**Polar metabolites in LPS-primed mouse peritoneal macrophages (positive ion mode)**

Mouse peritoneal macrophages were primed with the bacterial cell-wall component lipopolysaccharide (LPS), which drives an inflammatory state, and then sorted by flow cytometry without exposure to apoptotic cells. Cell pellets were extracted in cold methanol, acetonitrile and water and profiled by liquid chromatography-mass spectrometry in positive ion mode. These cells serve as the baseline for studying how engulfing dying cells reshapes macrophage metabolism.

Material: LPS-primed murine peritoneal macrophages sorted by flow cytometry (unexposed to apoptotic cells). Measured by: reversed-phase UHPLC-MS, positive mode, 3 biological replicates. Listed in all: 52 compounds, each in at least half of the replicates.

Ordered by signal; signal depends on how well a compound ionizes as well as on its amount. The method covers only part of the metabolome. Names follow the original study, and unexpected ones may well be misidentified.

  Choline
  Creatine
  CAR 2:0
  Spermidine
  Nicotinamide
  Valine
  Proline
  Carnitine
  Leucine
  Acetylcholine
  Glutamic acid
  Alanine
  Tryptophan
  9-Oxononanoic acid
  Glutathione
  Indole
  Adenosine
  Hypoxanthine
  Glutamine
  Arginine
  Spermine
  Propionic acid
  Lysine
  Phenylalanine
  Tyrosine
  Taurine
  CAR 4:0;OH
  Creatinine
  Sphingosine
  Putrescine
  AMP
  Cysteine
  Glucosamine
  Ornithine
  Histidine
  Threonine
  IMP
  Aspartic acid
  Cadaverine
  Cytosine
  Thymine
  CAR 3:0
  Citrulline
  Serine
  Methionine sulfoxide
  S-Adenosylmethionine
  Uric acid
  Indole-3-acetic acid
  N-Acetylornithine
  Asparagine
  Methionine
  CAR 4:0

Choline, creatine and acetylcarnitine lead the list, and the polyamine spermidine ranks fourth, well above its precursor putrescine and its product spermine.